Title: Uncharacterized protein C6orf136 (C6orf136), Homo sapiens

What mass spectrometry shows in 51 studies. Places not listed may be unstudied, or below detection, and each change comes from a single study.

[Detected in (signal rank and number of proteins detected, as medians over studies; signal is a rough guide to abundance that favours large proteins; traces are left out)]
  SEM cells  #1800 of 8100 (1 study)
  interventricular septum  #1800 of 5400 (1 study)
  soleus muscle  #1700 of 3600 (1 study)
  myocardium  #1500 of 2800 (1 study)
  skeletal muscle  #1900 of 4200 (3 studies, 1800 to 2200)
  CA1 region of hippocampus  #2100 of 5300 (1 study)
  hippocampus  #2200 of 5300 (1 study)
  perirhinal cortex  #2200 of 4900 (1 study)
  right ventricle myocardium  #1600 of 2600 (1 study)
  heart left ventricle  #2600 of 6800 (2 studies, 1200 to 3900)
  left ventricle myocardium  #1700 of 2800 (1 study)
  left ventricle  #2400 of 5300 (4 studies, 1700 to 4400)
  substantia nigra  #2400 of 5200 (1 study)
  heart  #2300 of 4200 (1 study)
  entorhinal cortex  #2500 of 4800 (1 study)
  cerebral cortex  #2800 of 5500 (3 studies, 2400 to 2800)
  temporal cortex  #2600 of 4800 (2 studies, 2500 to 2700)
  frontal cortex  #2900 of 5500 (2 studies, 2800 to 3000)
  right atrial appendage  #2500 of 3900 (1 study)
  cerebellum  #2500 of 3700 (1 study)
  prefrontal cortex  #3800 of 8500 (1 study)
  sperm  #3800 of 6800 (2 studies, 3300 to 4300)
  MIA PaCa-2 cells  #4400 of 8600 (1 study)
  SW1463 cells  #4700 of 8600 (1 study)
  iPSC-derived neurons  #4400 of 7600 (2 studies, 4100 to 4800)
  kidney cortex  #4100 of 6200 (1 study)
  white matter  #4700 of 6900 (1 study)
  Ramos cells  #4700 of 6800 (1 study)
  colorectal tumor  #5900 of 10000 (1 study)
  Merkel cell carcinoma xenograft tumor (Homo sapiens with Mus musculus)  #6300 of 11000 (1 study)

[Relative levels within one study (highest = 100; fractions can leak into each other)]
  fractions of MDA-MB-231 cells: motile vesicles 100, blebbisomes 89, large extracellular vesicles 31, small extracellular vesicles 5

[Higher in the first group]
  riboflavin-deficient vs 1 µM riboflavin medium, 144 h, in human A375 melanoma cells: 1.5× (n=5)
  adrenocortical tumour vs normal adrenal tissue, in adrenal gland tissue from children: 1.5× (n=32)
  10 mM FAC with copper vs untreated, in human Huh7 hepatoma cells: 1.9× (n=4)
  10 mM FAC with copper vs 10 mM FAC alone, in human Huh7 hepatoma cells: 1.7× (n=4)
  replicative senescent vs proliferative, both ATP-supplemented, in NP-40-insoluble fraction of human IMR90 lung fibroblasts: 1.9× (n=4)
  replicative senescent vs proliferative, in NP-40-soluble fraction of human IMR90 lung fibroblasts: 1.5× (n=4)
  replicative senescent vs proliferative, both ATP-supplemented, in NP-40-soluble fraction of human IMR90 lung fibroblasts: 1.9× (n=4)
  replicative senescent vs proliferative, in total lysate of human IMR90 lung fibroblasts: 1.7× (n=4)
  Inflachromene (5 days) vs untreated, in proliferative early-passage human IMR90 lung fibroblasts: 2.8× (n=3)
  replicative senescent vs proliferative cells, in human IMR90 lung fibroblasts: 1.6× (n=4)
  day 2 vs day 0 of neuronal differentiation, in H9 human embryonic stem cells differentiating into induced neurons by NGN2 induction: 1.4× (n=2)
  day 4 vs day 0 of neuronal differentiation, in H9 human embryonic stem cells differentiating into induced neurons by NGN2 induction: 1.7× (n=2)
  day 6 vs day 0 of neuronal differentiation, in H9 human embryonic stem cells differentiating into induced neurons by NGN2 induction: 2.1× (n=2)
  day 8 vs day 0 of neuronal differentiation, in H9 human embryonic stem cells differentiating into induced neurons by NGN2 induction: 2.4× (n=2); this study has 2 more such comparisons
  day 7 of neuronal induction vs undifferentiated iPSCs, in human iPSC-derived cells carrying doxycycline-inducible NGN2, cultured feeder-free: 3.9× (n=3)
  day 14 of neuronal induction vs undifferentiated iPSCs, in human iPSC-derived cells carrying doxycycline-inducible NGN2, cultured feeder-free: 5.2× (n=3)
  tamoxifen-resistant (TAMR) vs parental, both serum-starved and unstimulated, in human MCF7 breast cancer cells: 1.8× (n=3)
  differentiated vs undifferentiated, wild type, in human SH-SY5Y neuroblastoma cells: quantified only in Diff WT (n=3)
  TBXT-inhibiting DARPin D4 vs control DARPin E3_5, both with non-targeting sgRNA, in human UM-Chor1 chordoma cells expressing Cas9: 1.7× (n=3)
  TBXT-inhibiting DARPin D4 vs control DARPin E3_5, both with IGFBP3 knockout, in human UM-Chor1 chordoma cells expressing Cas9: 1.7× (n=3)

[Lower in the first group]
  ATPAF1, ATPAF2 and FMC1 triple knockout vs wild type, in mitoplasts from human HEK293 cells: 1.7× (n=2)
  narciclasine (24 h) vs DMSO, in human HMC3 microglial cells: 2.2× (n=3)
  long-term estrogen-deprived (LTED) vs parental, both serum-starved and unstimulated, in human MCF7 breast cancer cells: 1.8× (n=3)
  PC3 prostate cancer cells vs benign RWPE-1 cells, both in MEM, in human PC3 prostate cancer cells vs human RWPE-1 benign prostate epithelial cells: 1.8× (n=3)

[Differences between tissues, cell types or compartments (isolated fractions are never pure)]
  MoVes vs small EVs, in extracellular vesicles from human MDA-MB-231 breast cancer cells: 21× higher (n=3)